# Ndufs6 NADH dehydrogenase [ubiquinone] iron-sulfur protein 6 mitochondrial, Mesocricetus auratus [A0A1U7QDT8]

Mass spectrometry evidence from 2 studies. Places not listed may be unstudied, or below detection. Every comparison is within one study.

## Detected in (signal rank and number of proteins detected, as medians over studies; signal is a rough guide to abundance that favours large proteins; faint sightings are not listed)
* inferior colliculus: no. 1200 of 5000 (1 study)
* BHK-21 cells: no. 3000 of 7000 (1 study)

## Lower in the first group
* 4 °C cold exposure vs 37 °C, in hamster BHK-21 fibroblast cells: 1.5x (n=4)